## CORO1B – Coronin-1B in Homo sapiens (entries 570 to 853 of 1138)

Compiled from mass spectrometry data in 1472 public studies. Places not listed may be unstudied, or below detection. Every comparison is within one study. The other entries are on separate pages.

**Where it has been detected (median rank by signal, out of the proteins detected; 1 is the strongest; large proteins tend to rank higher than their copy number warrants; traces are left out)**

* HGEK-16 gingival keratinocytes (Homo sapiens with Aggregatibacter aphrophilus) — no. 1000 of 3300 (1 study)
* Flp-In 293 cells — no. 1600 of 7700 (1 study)
* Caki-1 cells — no. 840 of 2200 (3 studies, 690 to 1200)
* pancreatic tumor stroma — no. 780 of 1900 (1 study)
* Ewing sarcoma xenograft tumors (Homo sapiens with Mus musculus) — no. 1300 of 5600 (1 study)
* EGI-1 cells — no. 1400 of 5800 (1 study)
* hippocampal graft (Homo sapiens with Mus musculus) — no. 1600 of 7600 (1 study)
* hCMEC/D3 cells — no. 1300 of 5500 (2 studies, 1200 to 1500)
* MIA PaCa-2 cells — no. 1300 of 5100 (13 studies, middle half 860 to 1600)
* neuroblastoma cells — no. 860 of 2300 (2 studies, 490 to 1200)
* renal proximal tubular epithelial cells — no. 1600 of 7500 (1 study)
* renal proximal tubular epithelial cells (Homo sapiens with BK polyomavirus) — no. 1600 of 7500 (1 study)
* HFE145 cells — no. 880 of 2400 (1 study)
* cortical organoids — no. 1300 of 4900 (4 studies, 820 to 2000)
* hepatocytes — no. 1100 of 3500 (7 studies, 870 to 1900)
* HaCaT cells (Homo sapiens with Human alphaherpesvirus 1) — no. 1400 of 5800 (1 study)
* A431/CCKBR cells — no. 1100 of 3500 (1 study)
* neural stem cells — no. 1700 of 8400 (2 studies, 1400 to 1900)
* NCH82 cells — no. 930 of 2600 (1 study)
* MKN cells — no. 860 of 2200 (1 study)
* pluripotent stem cell-derived neurons — no. 1200 of 4100 (1 study)
* left atrium — no. 1300 of 5300 (1 study)
* iPSC-derived cortical neurons — no. 1400 of 5500 (2 studies, 860 to 1900)
* leukemic stem/progenitor cells — no. 1600 of 7800 (1 study)
* double-positive cells — no. 1400 of 5800 (1 study)
* pancreatic ductal adenocarcinoma cells — no. 700 of 1400 (1 study)
* myotubes — no. 920 of 2500 (3 studies, 730 to 1300)
* prefrontal cortex — no. 1300 of 5100 (2 studies, 800 to 1800)
* ERα-CALUX cells — no. 1300 of 4700 (1 study)
* intervertebral disc (Homo sapiens with Mycobacterium tuberculosis) — no. 700 of 1400 (1 study)
* RT-112 cells — no. 950 of 2600 (2 studies, 940 to 960)
* gingiva — no. 710 of 1400 (1 study)
* MM6 cells — no. 1500 of 5900 (1 study)
* HFE cells — no. 780 of 1700 (1 study)
* embryoid bodies — no. 1600 of 7200 (1 study)
* neural stem cell spheroids — no. 980 of 2600 (1 study)
* visceral adipose tissue — no. 910 of 2300 (3 studies, 640 to 1100)
* hepatocyte spheroids — no. 1100 of 3200 (3 studies, 700 to 1200)
* 2102Ep cells — no. 1100 of 3200 (1 study)
* HCT-15 cells — no. 1500 of 5900 (2 studies, 830 to 2100)
* RMG-1 cells — no. 960 of 2500 (1 study)
* stem cell-derived cardiomyocyte aggregates — no. 1200 of 4000 (1 study)
* GP2d cells — no. 1500 of 6200 (1 study)
* NUGC-4 cells — no. 940 of 2300 (1 study)
* white matter — no. 1200 of 3600 (3 studies, 840 to 2900)
* MDA-MB-435 cells — no. 880 of 2000 (1 study)
* B cells — no. 1400 of 4900 (2 studies, 740 to 2000)
* placenta — no. 760 of 1500 (2 studies, 710 to 820)
* BPH1 cells — no. 780 of 1600 (1 study)
* GSC456 glioblastoma stem cells — no. 1600 of 7000 (1 study)
* CD34+ bone marrow cells — no. 1300 of 4100 (1 study)
* mural thrombus — no. 820 of 1700 (1 study)
* neurons — no. 1500 of 5800 (1 study)
* kidney tubules — no. 1400 of 5000 (1 study)
* right atrium — no. 1400 of 5200 (2 studies, 1400 to 1500)
* Ramos cells — no. 1500 of 5500 (4 studies, 890 to 1500)
* HEK293 Flp-In cells — no. 1800 of 8400 (1 study)
* Huh7 xenograft tumor (Homo sapiens with Mus musculus) — no. 1300 of 4400 (1 study)
* AML cells — no. 1500 of 5800 (4 studies, 500 to 2400)
* lymph node — no. 900 of 2000 (1 study)
* 786-O cells — no. 870 of 1900 (2 studies, 800 to 940)
* BE(2)-C cells — no. 1500 of 5400 (2 studies)
* gingival crevicular fluid — no. 600 of 880 (1 study)
* KM12SM cells — no. 1600 of 6700 (1 study)
* SF188 cells — no. 1100 of 2800 (1 study)
* tumor pericytes — no. 1500 of 5600 (1 study)
* cerebral cortex — no. 1500 of 5500 (5 studies, 780 to 2000)
* A549 cells (Homo sapiens with Human adenovirus C serotype 5) — no. 1500 of 5600 (1 study)
* endometrium — no. 1300 of 4000 (1 study)
* duodenum — no. 740 of 1300 (2 studies, 730 to 740)
* tonsil — no. 1400 of 5000 (1 study)
* cerebral organoids — no. 1500 of 5400 (9 studies, middle half 1000 to 1600)
* SKM-1 cells — no. 1600 of 6000 (1 study)
* NCI-H1650 cells — no. 1200 of 3300 (1 study)
* differentiated SH-SY5Y cells — no. 740 of 1300 (1 study)
* blood plasma — no. 680 of 1100 (2 studies, 670 to 700)
* HEK293T cells — no. 1500 of 5300 (45 studies, middle half 1200 to 1900)
* coronary artery — no. 610 of 880 (1 study)
* HCC38 cells — no. 640 of 960 (1 study)
* urothelial cells (Homo sapiens with BK polyomavirus) — no. 1800 of 7500 (1 study)
* adipose-derived stem cells — no. 1100 of 3100 (1 study)
* SW1710 cells — no. 1000 of 2500 (1 study)
* KCNR cells — no. 1900 of 8700 (1 study)
* jejunal enteroids — no. 1700 of 6700 (1 study)
* NCM460 cells — no. 760 of 1300 (1 study)
* iPSC-derived cardiomyocytes — no. 1400 of 4600 (8 studies, middle half 1300 to 1500)
* amnion — no. 950 of 2100 (1 study)
* ovary — no. 1300 of 3600 (2 studies, 1100 to 1500)
* sweat — no. 640 of 940 (1 study)
* BJ fibroblasts — no. 1000 of 2500 (1 study)
* SK-N-BE(2)-C cells — no. 1400 of 4700 (1 study)
* BT12 cells — no. 1000 of 2400 (1 study)
* EOL-1 cells — no. 1600 of 5900 (1 study)
* NLF cells — no. 1300 of 3600 (1 study)
* CuFi-5 cells — no. 1300 of 3700 (1 study)
* cerebellum — no. 1300 of 3700 (5 studies, 770 to 1600)
* iPSC-derived cardiac cells — no. 1800 of 6800 (1 study)
* HCC1937 cells — no. 1400 of 4100 (1 study)
* SIG-M5 cells — no. 1600 of 5800 (1 study)
* chorionic villi — no. 840 of 1500 (1 study)
* meningioma — no. 1000 of 2100 (1 study)
* internal thoracic artery endothelial cells — no. 1200 of 3000 (1 study)
* PL-21 cells — no. 1600 of 5700 (1 study)
* carotid artery — no. 1000 of 2200 (1 study)
* HSC-6 cells — no. 1200 of 3200 (1 study)
* WPMY-1 cells — no. 1200 of 3100 (1 study)
* SUM159PT cells — no. 1600 of 5600 (6 studies, 850 to 3300)
* LUHMES cells — no. 1500 of 4700 (2 studies, 1300 to 1700)
* urothelial cells — no. 1900 of 7500 (1 study)
* diffuse intrinsic pontine glioma cells — no. 1300 of 3300 (1 study)
* adipocytes — no. 1300 of 3700 (2 studies, 1100 to 1600)
* gingival crevicular fluid (Homo sapiens with microbial community) — no. 1100 of 2500 (1 study)
* exocrine pancreas — no. 1700 of 5800 (2 studies, 860 to 2500)
* SiHa cells (Homo sapiens with Human papillomavirus type 16) — no. 1400 of 3900 (1 study)
* HLE-B3 cells — no. 1500 of 4600 (1 study)
* stem cell-derived islets — no. 1500 of 4700 (1 study)
* skin-derived mast cells — no. 1400 of 4100 (1 study)
* blood neutrophils — no. 1400 of 4000 (7 studies, 980 to 1400)
* SK-N-BE(2) cells — no. 1800 of 6600 (2 studies, 1700 to 1900)
* lung airway cells — no. 860 of 1500 (1 study)
* NBL-S cells — no. 1400 of 3900 (1 study)
* SQ20B cells — no. 1300 of 3200 (1 study)
* appendix — no. 1000 of 2000 (1 study)
* pancreatic cancer cells — no. 1800 of 6300 (3 studies, 1600 to 2300)
* C3A cells — no. 1300 of 3400 (1 study)
* left atrial appendage — no. 1000 of 2200 (1 study)
* OV231 cells — no. 1900 of 7200 (1 study)
* liver microtissues — no. 810 of 1300 (1 study)
* N/TERT-1 keratinocytes — no. 1900 of 6900 (1 study)
* H1944 cells — no. 1200 of 2700 (1 study)
* T-REx-293 cells — no. 1900 of 7100 (2 studies, 1800 to 2000)
* 293T cells — no. 1700 of 5400 (2 studies, 1300 to 2000)
* HEK293 cells — no. 1700 of 5900 (48 studies, middle half 1200 to 2100)
* H4 neuroglioma cells — no. 1300 of 3500 (1 study)
* JSQ-3 cells — no. 1300 of 3300 (1 study)
* dermal interstitial fluid — no. 820 of 1300 (1 study)
* HMy2.C1R cells — no. 2000 of 7700 (1 study)
* A549-ACE2 cells (Homo sapiens with Severe acute respiratory syndrome coronavirus 2) — no. 1700 of 5700 (3 studies, 740 to 2500)
* 1BR3-hTERT cells — no. 2000 of 7400 (1 study)
* MKN45 cells — no. 1200 of 2400 (1 study)
* skeletal muscle fibers — no. 1200 of 2800 (2 studies, 1100 to 1400)
* patient-derived glioblastoma cells — no. 1500 of 4100 (1 study)
* urine — no. 1100 of 2100 (2 studies, 810 to 1400)
* blood — no. 1400 of 3400 (1 study)
* honeycomb cyst airway — no. 1400 of 3500 (1 study)
* OCI-AML2 cells — no. 1700 of 5200 (2 studies, 1600 to 1900)
* breast cell lines — no. 1200 of 2300 (1 study)
* skin tumor — no. 1900 of 6500 (1 study)
* differentiated neurons — no. 1400 of 3200 (1 study)
* A549-ACE2 cells — no. 1800 of 5700 (3 studies, 680 to 2500)
* HBLAK cells — no. 1200 of 2400 (1 study)
* C-28/I2 cells — no. 1500 of 3800 (1 study)
* acute myeloid leukemia cells — no. 1600 of 4300 (1 study)
* UMRC-2 cells — no. 1200 of 2400 (1 study)
* mammary xenograft tumor (Homo sapiens with Mus musculus) — no. 2200 of 8100 (1 study)
* MEL202 R625G-DEG cells — no. 2200 of 7900 (1 study)
* 2-cell embryo — no. 1900 of 6100 (1 study)
* H460 cells — no. 1700 of 4800 (2 studies, 1400 to 2000)
* SK-N-BE(2) cells (Homo sapiens with Human alphaherpesvirus 3) — no. 1800 of 5600 (1 study)
* amniotic fluid cells — no. 1300 of 2700 (1 study)
* ACH-3P cells — no. 1300 of 2600 (1 study)
* epithelial cells — no. 1300 of 2900 (1 study)
* cardiac microtissue — no. 1500 of 3300 (1 study)
* Hs 578T cells — no. 1900 of 5800 (1 study)
* retinal pigment epithelium — no. 2200 of 7100 (1 study)
* stem cell-derived cerebral organoids — no. 1900 of 5600 (1 study)
* oral squamous cell carcinoma tissue — no. 1100 of 1700 (1 study)
* neutrophils — no. 1400 of 3100 (4 studies, 1000 to 1800)
* dorsolateral prefrontal cortex — no. 1400 of 2800 (1 study)
* cortical neurons — no. 1200 of 2200 (1 study)
* fibroblasts (Homo sapiens with Human betaherpesvirus 5) — no. 2100 of 6900 (1 study)
* ChiPS4 cells — no. 1600 of 3900 (1 study)
* medulla oblongata — no. 1400 of 2900 (1 study)
* urothelial tumoroids — no. 1600 of 3800 (1 study)
* mobilized peripheral blood CD34+ cells — no. 2400 of 8300 (1 study)
* amygdala — no. 1100 of 1700 (1 study)
* MDA-MB-231-LM2 cells — no. 2000 of 5600 (1 study)
* heart left ventricle — no. 1900 of 5500 (3 studies, 1400 to 2700)
* occipital artery — no. 1700 of 4200 (1 study)
* Flp-In T-REx 293 cells — no. 2400 of 8300 (1 study)
* teratoma — no. 1600 of 3400 (1 study)
* Expi293F cells — no. 1600 of 3400 (1 study)
* premotor cortex — no. 1600 of 3700 (1 study)
* heart — no. 1800 of 4300 (2 studies, 1600 to 2000)
* HepaRG cells — no. 1300 of 2200 (3 studies)
* SCC61 cells — no. 1600 of 3300 (1 study)
* motor cortex — no. 1500 of 3000 (1 study)
* HSMM-C3 cells — no. 1800 of 4100 (1 study)
* hematopoietic stem cells — no. 1600 of 3500 (1 study)
* H292 cells — no. 1100 of 1700 (1 study)
* HFF cells infected with parasites (Toxoplasma gondii with Homo sapiens) — no. 1700 of 4000 (1 study)
* stratum corneum — no. 1600 of 3500 (1 study)
* left ventricle — no. 2000 of 5000 (5 studies, 1600 to 2600)
* MKL-1 cells (Homo sapiens with Merkel cell polyomavirus) — no. 1800 of 3900 (1 study)
* TEX cells — no. 2300 of 6800 (1 study)
* SCC-25 cells — no. 1600 of 3300 (1 study)
* sputum — no. 1300 of 2200 (2 studies, 1000 to 1700)
* glioblastoma stem cells — no. 1600 of 2900 (2 studies, 1400 to 1700)
* cultured breast cell line — no. 2400 of 6900 (1 study)
* craniopharyngioma — no. 1700 of 3600 (1 study)
* VM-Cub-1 cells — no. 1400 of 2400 (1 study)
* A549 cells (Homo sapiens with Simian adenovirus Y25 with Severe acute respiratory syndrome coronavirus 2) — no. 2400 of 6400 (1 study)
* PLB-985 cells — no. 2300 of 5900 (1 study)
* cardiac organoids — no. 2200 of 5200 (2 studies, 2000 to 2300)
* anus — no. 1500 of 2600 (1 study)
* hTERT-BJ-5ta fibroblasts — no. 1400 of 2300 (1 study)
* decidua — no. 1300 of 1900 (1 study)
* urothelial tumor cells — no. 1900 of 3700 (1 study)
* LM2 cells — no. 2600 of 7400 (1 study)
* dentate gyrus — no. 2100 of 4900 (1 study)
* epithelium overlying fibroblastic foci — no. 1500 of 2500 (1 study)
* proximal tubular epithelial cells — no. 2500 of 6400 (1 study)
* temporal artery — no. 2000 of 4200 (1 study)
* bone marrow plasma cells — no. 2100 of 4400 (2 studies, 1200 to 2900)
* U1 cells (Homo sapiens with Human immunodeficiency virus 1) — no. 2500 of 6400 (1 study)
* HD-MB03 cells — no. 2100 of 4300 (2 studies, 1600 to 2600)
* HSB-2 cells — no. 1800 of 3300 (1 study)
* NCI-H929 cells — no. 2900 of 8500 (1 study)
* OCI-AML5 cells — no. 2400 of 5900 (1 study)
* RS4;11 cells — no. 2400 of 5800 (1 study)
* NALM-6 cells — no. 2900 of 8100 (1 study)
* testis — no. 2400 of 5700 (1 study)
* frontal lobe — no. 1700 of 3000 (1 study)
* interventricular septum — no. 2400 of 5400 (1 study)
* skeletal muscle — no. 1900 of 3200 (5 studies, 760 to 3000)
* myocardium — no. 2600 of 6000 (1 study)
* occipital cortex — no. 2000 of 3800 (1 study)
* SET-2 cells — no. 2600 of 5900 (1 study)
* BeWo b30 cells — no. 2100 of 4000 (1 study)
* muscle-tendon tissue — no. 1900 of 3000 (1 study)
* left ventricle myocardium — no. 1800 of 2700 (2 studies, 1700 to 1900)
* SD-1 cells — no. 2600 of 5700 (1 study)
* T-ALL cells — no. 3000 of 7500 (1 study)
* MOLT-4 cells — no. 2600 of 5600 (2 studies, 2500 to 2600)
* D283 Med cells — no. 3500 of 9600 (1 study)
* right ventricle myocardium — no. 1800 of 2600 (1 study)
* T cells — no. 2200 of 3900 (2 studies, 1800 to 2700)
* low-density neutrophils — no. 2100 of 3200 (1 study)
* Jurkat cells — no. 3200 of 7500 (9 studies, middle half 2500 to 3500)
* HL-60 cells — no. 2800 of 5500 (2 studies, 2600 to 3100)
* thymus — no. 2100 of 3100 (1 study)
* temporal lobe — no. 2400 of 3800 (1 study)
* RH36 cells — no. 2500 of 4300 (1 study)
* MOLT-16 cells — no. 2300 of 3400 (1 study)
* UT-7 cells — no. 3000 of 5900 (1 study)
* ME-1 cells — no. 3000 of 5800 (1 study)
* PeTa cells — no. 2500 of 3700 (1 study)
* MM.1S cells — no. 3400 of 6800 (5 studies, 1100 to 4400)
* parietal cortex — no. 2500 of 3700 (1 study)
* CCRF-CEM cells — no. 2500 of 3600 (1 study)
* CD4+ T cells — no. 3700 of 7700 (2 studies, 2700 to 4700)
* CD8+ CAR-T cells — no. 3400 of 6400 (1 study)
* WaGa cells (Homo sapiens with Merkel cell polyomavirus) — no. 2700 of 4200 (1 study)
* soleus muscle — no. 2900 of 4700 (2 studies, 2400 to 3400)
* U937 cells — no. 3500 of 6800 (2 studies, 3200 to 3900)
* LP-1 cells — no. 3900 of 8100 (1 study)
* right atrial appendage — no. 2700 of 3900 (1 study)
* CD4+CCR6+ T cells — no. 3200 of 5000 (1 study)
* iPSC-derived cardioids — no. 3100 of 4600 (1 study)
* JJN-3 cells — no. 4500 of 8400 (1 study)
* CD4+ CAR-T cells — no. 3500 of 5100 (1 study)
* blastocyst — no. 3900 of 5800 (1 study)
* OPM-2 cells — no. 5700 of 8100 (1 study)

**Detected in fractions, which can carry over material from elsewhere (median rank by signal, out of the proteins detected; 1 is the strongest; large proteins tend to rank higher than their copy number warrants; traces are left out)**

* seminal plasma, extracellular vesicles — no. 87 of 2200 (1 study)
* HEK293T cells, gel filtration complex fractions — no. 88 of 1500 (1 study)
* IMR-90 cells, insoluble fraction — no. 270 of 7300 (1 study)
* HCC4018 cells, culture medium — no. 120 of 1500 (1 study)
* pancreatic cancer cell lines, nucleus — no. 170 of 2800 (1 study)
* Huh7 cells, cytoplasm — no. 270 of 5700 (1 study)
* iPSC-derived motor neurons, synaptosomes — no. 210 of 3300 (1 study)
* PANC-1 cells, extracellular vesicles — no. 200 of 2500 (1 study)
* MDA-MB-231 cells, nucleus — no. 320 of 4600 (1 study)
* HAP1 cells, nucleus — no. 240 of 2400 (1 study)
* OE21 cells, culture medium — no. 180 of 1200 (1 study)
* LS1034 cells, culture medium — no. 400 of 5700 (1 study)
* BEAS-2B cells, nucleus — no. 330 of 3600 (1 study)
* Capan-2 cells, culture medium — no. 140 of 560 (1 study)
* platelets, secretome — no. 290 of 1900 (1 study)
* BxPC-3 cells, culture medium — no. 340 of 2600 (1 study)
* circulating angiogenic cells, culture medium — no. 220 of 1100 (1 study)
* cancer-associated myofibroblasts, culture medium — no. 220 of 1000 (1 study)
* bronchoalveolar lavage fluid, depleted of abundant proteins — no. 280 of 1700 (1 study)
* brain microvascular endothelial cells, extracellular vesicles — no. 340 of 2200 (2 studies, 310 to 380)
* iPSC-derived cardiac fibroblast matrix, decellularized extracellular matrix — no. 560 of 5700 (1 study)